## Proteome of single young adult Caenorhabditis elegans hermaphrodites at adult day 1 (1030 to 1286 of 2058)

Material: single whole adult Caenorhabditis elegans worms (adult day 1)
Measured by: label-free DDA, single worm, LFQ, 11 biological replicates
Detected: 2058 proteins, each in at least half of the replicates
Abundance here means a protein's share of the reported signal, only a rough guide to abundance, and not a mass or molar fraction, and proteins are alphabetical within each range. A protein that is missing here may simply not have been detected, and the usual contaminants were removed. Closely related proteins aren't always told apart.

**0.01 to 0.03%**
aagr-4 Gal_mutarotas_2 domain-containing protein [O17352]
acl-1 Putative 1-acyl-sn-glycerol-3-phosphate acyltransferase acl-1 [Q93841]
acox-1.1 Acyl-coenzyme A oxidase acox-1.1 [O62140]
acp-6 ACid Phosphatase family [Q9GUF2]
acs-14 Fatty Acid CoA Synthetase family [Q19339]
acs-19 Acetyl-coenzyme A synthetase [Q65ZB8]
ahsa-1 Aha1_N domain-containing protein [Q93168]
aipl-1 WD_REPEATS_REGION domain-containing protein [O17939]
aly-3 FoP_duplication domain-containing protein [Q21559]
asna-1 ATPase asna-1 [P30632]
B0001.4 Probable uridine-cytidine kinase [Q17413]
B0511.6 RNA helicase [O61815]
bckd-1b Transket_pyr domain-containing protein [Q93619]
C02D5.4 Glutathione S-transferase omega [D7SFI3]
C14B9.2 Probable protein disulfide-isomerase A4 [P34329]
C17F4.7 MD-2-related lipid-recognition domain-containing protein [Q9BKP8]
C18B2.3 Uncharacterized protein [Q18074]
C29F5.1 START domain-containing protein [Q18310]
C34E7.4 GM2 Activator Protein family member [G5ECE7]
C36A4.4 Probable UDP-N-acetylglucosamine pyrophosphorylase [Q18493]
C39D10.7 Chitin-binding type-2 domain-containing protein [Q18529]
C45G9.5 Uncharacterized protein C45G9.5 [Q09278]
ccg-1 Conserved Cysteine/Glycine domain protein [Q9NA39]
cdc-42 Cell division control protein 42 homolog [Q05062]
CELE_D1086.11 DUF19 domain-containing protein [C6KRN4]
CELE_F20D1.3 Protein Skeletor [Q93535]
CELE_F25E2.2 Abnormal cell migration protein 18-like fibronectin type I domain-containing protein [G4SF79]
CELE_F35D11.4 CYTH domain-containing protein [Q20034]
CELE_F53B6.4 Major sperm protein [I2HA90]
CELE_F53F1.2 Aldo_ket_red domain-containing protein [P91997]
CELE_F54E2.1 CUB_2 domain-containing protein [Q9TXK1]
CELE_F54F7.3 DUF19 domain-containing protein [Q20790]
CELE_R13H4.2 Uncharacterized protein [H9G321]
CELE_T02D1.8 DUF4440 domain-containing protein [G5ECA7]
CELE_T19D12.4 VWFA domain-containing protein [O76836]
CELE_T21H3.1 Lipase_3 domain-containing protein [H2KZV5]
CELE_VF13D12L.3 Malate dehydrogenase [G5EDW8]
CELE_W04C9.2 MICOS complex subunit MIC13 [Q9TZE0]
CELE_W07E11.1 Glutamate synthase (NADH) [G5EF05]
CELE_W07E6.2 WD_REPEATS_REGION domain-containing protein [Q9TYV3]
CELE_Y51H1A.3 NADH dehydrogenase [ubiquinone] 1 beta subcomplex subunit 8, mitochondrial [Q9XWJ6]
CELE_Y54H5A.2 Protein HGH1 homolog [Q9BL64]
CELE_Y82E9BR.14 GLTP domain-containing protein [Q9BKS2]
CELE_ZK1058.9 Uncharacterized protein [C9IY22]
CELE_ZK1307.8 Glucosidase 2 subunit beta [G5EC87]
CELE_ZK180.6 Prion-like-(Q/N-rich)-domain-bearing protein [Q23447]
CELE_ZK550.3 Peptidase_M3 domain-containing protein [O62512]
CELE_ZK829.7 PKS_ER domain-containing protein [Q23624]
clp-1 Calpain clp-1 [P34308]
col-184 Col_cuticle_N domain-containing protein [I2HA94]
col-19 Cuticle collagen 19 [P18835]
col-98 Col_cuticle_N domain-containing protein [O17805]
copz-1 Probable coatomer subunit zeta [O17901]
cpn-4 Calponin-homology (CH) domain-containing protein [O44727]
ctl-1 Catalase-2 [O61235]
dad-1 Dolichyl-diphosphooligosaccharide--protein glycosyltransferase subunit dad-1 [P52872]
daf-31 N-alpha-acetyltransferase daf-31 [O61219]
decr-1.1 Uncharacterized oxidoreductase F53C11.3 [Q93761]
dhs-3 Protein dhs-3 [A5JYX5]
dif-1 Protein dif-1 [Q27257]
dnj-13 J domain-containing protein [Q20774]
dnj-19 DNaJ domain (Prokaryotic heat shock protein) [O16303]
dnj-20 DnaJ homolog dnj-20 [Q8MPX3]
dohh-1 Deoxyhypusine hydroxylase [Q17949]
dpf-4 Acyl-peptide hydrolase [Q19086]
drp-1 Dynamin-1-like protein drp-1 [Q8WQC9]
ech-4 ACB domain-containing protein [Q09603]
ech-5 Enoyl-CoA Hydratase [O45106]
eel-1 HECT-type E3 ubiquitin transferase [Q9GUP2]
eftu-2 Tr-type G domain-containing protein [Q23463]
egl-4 cGMP-dependent protein kinase egl-4 [O76360]
elb-1 ELongin B [G5ECR7]
elo-5 Long chain fatty acid elongase 5 [Q20300]
emb-8 NADPH--cytochrome P450 reductase [Q09590]
epi-1 Laminin-like protein epi-1 [Q21313]
erp-44.1 Thioredoxin domain-containing protein [G5EFF8]
F15G9.1 Uncharacterized protein F15G9.1 [Q10033]
F44E2.8 Uncharacterized protein F44E2.8 [P34438]
fard-1 Fatty acyl-CoA reductase [Q9TZL9]
fkb-1 Peptidylprolyl isomerase [Q20107]
fkb-3 Peptidylprolyl isomerase [O16309]
frm-1 Moesin/ezrin/radixin homolog 1 [G5EEG8]
ftn-2 Ferritin [Q9TYS3]
fubl-2 K Homology domain-containing protein [Q7Z145]
gfat-1 Glutamine--fructose-6-phosphate transaminase (isomerizing) [Q95QM8]
gld-1 Female germline-specific tumor suppressor gld-1 [Q17339]
gmps-1 Probable GMP synthase [glutamine-hydrolyzing] [Q09580]
goa-1 Guanine nucleotide-binding protein G(o) subunit alpha [P51875]
gpdh-3 Probable glycerol-3-phosphate dehydrogenase, mitochondrial [P90795]
gsp-1 Serine/threonine-protein phosphatase PP1-alpha [Q27497]
gsp-4 Serine/threonine-protein phosphatase PP1-delta [P91420]
gst-42 Probable maleylacetoacetate isomerase [Q18938]
gst-5 Probable glutathione S-transferase 5 [Q09596]
gsy-1 Glycogen [starch] synthase [Q9U2D9]
haly-1 Histidine ammonia-lyase [Q20502]
hgo-1 Homogentisate 1,2-dioxygenase [Q9Y041]
his-24 Histone 24 [P10771]
hpo-29 N-alpha-acetyltransferase 16, NatA auxiliary subunit [Q8WTL6]
hsp-75 HATPase_c domain-containing protein [Q2L6Y6]
ifa-4 Intermediate filament protein ifa-4 [P90900]
iffb-1 Eukaryotic translation initiation factor 5B [G5EGT7]
imph-1 IMP Homolog [Q21605]
inos-1 Inositol-3-phosphate synthase [G5ED01]
K02F3.2 Probable calcium-binding mitochondrial carrier K02F3.2 [Q21153]
K11H12.1 Putative bolA-like protein K11H12.1 [P91375]
K12H4.5 Uncharacterized protein K12H4.5 [P34526]
kynu-1 Kynureninase [Q18026]
lam-1 LAMinin related. See also lmb [O44565]
lbp-7 Fatty acid-binding protein homolog 7 [O02323]
lec-8 Probable galaptin lec-8 [Q09610]
let-711 CCR4-NOT transcription complex subunit let-711 [Q20937]
let-721 Electron transfer flavoprotein-ubiquinone oxidoreductase, mitochondrial [Q11190]
letm-1 LETM1 (Leucine zipper, EF-hand, TransMembrane mitochondrial protein) homolog [Q9XVL7]
lfi-1 Lin-5 (Five) Interacting protein [A0A5E4M3N2]
lpd-9 LiPid Depleted [Q22641]
lys-8 LYSozyme [Q09975]
maoc-1 MAO-C-like dehydratase domain [Q19058]
maph-1.2 Microtubule-Associated Protein Homolog [A9UJN7]
mboa-6 Lysophospholipid acyltransferase 5 [O01925]
mce-1 Mitochondrial methylmalonyl-CoA epimerase [G5EEG4]
men-1 Malic enzyme [Q9U296]
mev-1 Succinate dehydrogenase cytochrome b560 subunit, mitochondrial [P41956]
mpc-1 Probable mitochondrial pyruvate carrier 1 [Q21828]
mpc-2 Probable mitochondrial pyruvate carrier 2 [O01578]
mrps-6 Mitochondrial Ribosomal Protein, Small [O61791]
ncs-2 Neuronal calcium sensor 2 [P36609]
ngp-1 Nucleolar GTP-binding protein 2 [Q9U365]
nlp-24 Neuropeptide-Like Protein [Q20011]
nmy-2 Non-muscle MYosin [G5EBY3]
nova-1 KH domain-containing protein [A0A4V0ILI5]
npp-21 Nuclear Pore complex Protein [Q5WRT8]
nspg-10 Nematode Specific Peptide family [Q19591]
nuo-6 Complex I-B15 [Q23098]
par-1 Serine/threonine-protein kinase par-1 [Q9TW45]
pat-4 Integrin-linked protein kinase homolog pat-4 [Q9TZC4]
pcn-1 Proliferating cell nuclear antigen [O02115]
pfd-4 Probable prefoldin subunit 4 [Q17435]
pges-2 Microsomal prostaglandin E synthase 2 [Q21925]
pnp-1 Purine nucleoside phosphorylase [O61217]
pptr-1 Serine/threonine-protein phosphatase 2A regulatory subunit pptr-1 [O18178]
pqn-87 MATH domain-containing protein [G2HK02]
rab-10 Ras-related protein Rab-10 [Q94148]
rab-5 RAB family [P91857]
rab-8 RAB family [G5EFC1]
rnp-4 RNA-binding protein rnp-4 [Q21832]
rpac-40 RPOLD domain-containing protein [Q9UAY9]
rpb-2 DNA-directed RNA polymerase II subunit RPB2 [Q10578]
rpb-5 DNA-directed RNA polymerases I, II, and III subunit RPABC1 [Q9N5K2]
rsp-2 Probable splicing factor, arginine/serine-rich 2 [Q23120]
rsp-6 Probable splicing factor, arginine/serine-rich 6 [Q18409]
ruvb-2 RuvB-like 2 [Q9GZH2]
sao-1 Suppressor of aph-1 [C6KRN1]
sec-24.1 Yeast SEC homolog [Q19371]
skr-2 Skp1-related protein [G5EDD8]
skr-3 Skp1-related protein [G5EE67]
spcs-2 Signal peptidase complex subunit 2 [Q9XWW1]
spcs-3 Signal peptidase complex subunit 3 [P34525]
spg-7 AFG3-like protein spg-7 [Q9N3T5]
spl-1 Sphingosine-1-phosphate lyase [Q9Y194]
spp-14 Saposin B-type domain-containing protein [Q2XN18]
spp-17 Saposin B-type domain-containing protein [Q8WSN3]
SRP54 Signal recognition particle 54 kDa protein [G5EE80]
srpa-68 Signal recognition particle subunit SRP68 [Q20822]
T19H12.2 Acidic leucine-rich nuclear phosphoprotein 32-related protein 2 [O01615]
T26C12.1 2-hydroxyacyl-CoA lyase 2 [O61856]
tag-72 mRNA cap guanine-N(7) methyltransferase [Q9XVS1]
tax-6 Serine/threonine-protein phosphatase 2B catalytic subunit [Q0G819]
tba-7 Tubulin alpha chain [O18154]
tin-10 Mitochondrial import inner membrane translocase subunit Tim10 [Q9Y0V6]
tin-44 Probable mitochondrial import inner membrane translocase subunit tin-44 [O02161]
tni-3 Troponin I 3 [Q9XUN9]
tomm-22 Mitochondrial import receptor subunit TOM22 homolog [O17287]
tppp-1 Tubulin polymerization-promoting protein homolog [P91127]
tsfm-1 Elongation factor Ts, mitochondrial [Q20819]
tth-1 Thymosin beta [O17389]
ttr-14 TransThyretin-Related family domain [Q22192]
ttr-24 TransThyretin-Related family domain [Q9XXR4]
ttr-47 TransThyretin-Related family domain [O61977]
ttr-59 TransThyretin-Related family domain [H2KYJ2]
ubc-18 Ubiquitin-conjugating enzyme E2 ubc-18 [Q21633]
uggt-1 UDP-Glucose Glycoprotein glucosylTransferase [Q9GPA0]
ugt-46 Putative UDP-glucuronosyltransferase ugt-46 [Q10941]
unc-112 Protein unc-112 [Q18685]
unc-70 Spectrin beta chain [E0AHA7]
unc-89 Muscle M-line assembly protein unc-89 [O01761]
upp-1 Uridine and thymidine phosphorylase [Q23588]
vha-6 V-type proton ATPase 116 kDa subunit a 3 [G5EGP4]
vps-32.1 Related to yeast Vacuolar Protein Sorting factor [Q18886]
wah-1 Worm AIF (Apoptosis inducing factor) Homolog [Q9U229]
Y43F8C.13 Nucleoside hydrolase [Q9XWN7]
Y57G11C.3 Putative 6-phosphogluconolactonase [O18229]
ZK512.4 Signal recognition particle 9 kDa protein [P34642]

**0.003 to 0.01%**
agxt-1 Alanine--glyoxylate aminotransferase [Q94055]
arf-1 ADP-ribosylation factor 1-like 2 [Q10943]
bub-3 Mitotic checkpoint protein bub-3 [Q9XWH0]
C05D11.1 Uncharacterized protein C05D11.1 [P48053]
C10C5.3 N-acyl-L-amino-acid amidohydrolase [Q17898]
C24H12.4 RNA helicase [O17157]
C26B9.5 Serine protease K12H4.7 [Q18198]
C39B5.5 Cystatin [C2BR91]
C43E11.9 60S ribosome subunit biogenesis protein NIP7 homolog [P91154]
cdc-37 Probable Hsp90 co-chaperone cdc37 [O02108]
CELE_K11H12.7 Protein sleepless [P91372]
CELE_M142.5 AD domain-containing protein [Q21541]
CELE_R09H10.5 EGF-like domain-containing protein [Q21884]
CELE_T10B5.3 Utp12 domain-containing protein [O76407]
CELE_Y18D10A.11 Dynein regulatory complex subunit 4 [Q9XW20]
CELE_Y44A6D.2 Antitoxin [Q9XXE2]
CELE_Y46E12BL.2 NUC173 domain-containing protein [Q965N8]
CELE_Y53G8AR.6 SAP domain-containing protein [Q9N3G0]
CELE_Y54G11A.2 Coiled-coil domain-containing protein 25 [Q9XW03]
CELE_Y54H5A.1 WD_REPEATS_REGION domain-containing protein [Q9N393]
CELE_Y57G11B.5 DUF19 domain-containing protein [O18224]
clec-65 C-type LECtin [O45443]
cnx-1 Calnexin [P34652]
ctl-2 Peroxisomal catalase 1 [Q27487]
ctsa-1.2 Serine carboxypeptidase ctsa-1.2 [P52715]
del-6 DEgenerin Like [Q8MPW1]
elc-1 Elongin-C [Q9BKS1]
emg-1 Ribosomal RNA small subunit methyltransferase nep-1 [Q9XX15]
ensa-1 ENdoSulfine Alpha [Q9XU56]
gst-28 Glutathione S-Transferase [Q9NAB2]
gst-4 Glutathione S-transferase 4 [Q21355]
haf-9 ABC transmembrane type-1 domain-containing protein [Q8IA64]
hmg-11 HMG [G5EEL9]
kin-10 Casein kinase II subunit beta [P28548]
lec-10 Galectin [G5EBV4]
mct-6 MFS domain-containing protein [O17328]
mrps-18C Large ribosomal subunit protein uL3m [P49404]
nfs-1 Cysteine desulfurase, mitochondrial [O61741]
nid-1 NIDogen (Basement membrane protein) [C7FZU4]
npp-20 Protein SEC13 homolog [Q9N4A7]
nsph-3.1 Nematode Specific Peptide family [Q9XW38]
pat-3 Integrin beta pat-3 [Q27874]
pcp-3 Prolyl Carboxy Peptidase like [O02252]
pfkb-1.1 6-phosphofructo-2-kinase [Q9N590]
phat-7 PHAryngeal gland Toxin-related [O16226]
ppm-1.A Protein phosphatase ppm-1.A [Q19775]
R102.4 Uncharacterized protein R102.4 [Q21890]
R12E2.11 Orotate phosphoribosyltransferase [O61790]
rab-7 RAB family [Q23146]
sds-22 Protein phosphatase 1 regulatory subunit SDS22 homolog [P45969]
selt-1.1 Thioredoxin reductase-like selenoprotein T homolog selt-1.1 [Q9U3N5]
tiar-1 Cytotoxic granule-associated RNA binding protein tiar-1 [Q95QV8]
ttr-6 TransThyretin-Related family domain [O17345]
uba-5 Ubiquitin-like modifier-activating enzyme 5 [P91430]
ubc-20 E2 ubiquitin-conjugating enzyme [Q9TZ69]
ubxn-1 UBX domain-containing protein 1 [Q9TXH9]
ugt-26 UDP-glucuronosyltransferase [B1Q250]
ule-5 Uterine Lumin Expressed/locailized [Q9XWT3]
unc-18 Acetylcholine regulator unc-18 [P34815]
unc-78 Actin-interacting protein 1 [Q11176]
vha-20 Vacuolar H ATPase [Q9XTY9]
W09H1.5 Enoyl-[acyl-carrier-protein] reductase, mitochondrial [O45903]
wdr-12 Ribosome biogenesis protein WDR12 homolog [P91343]
Y37D8A.2 Putative phospholipase B-like 1 [Q9XWV2]
Y54E10A.10 Ribosome production factor 2 homolog [Q9N3F0]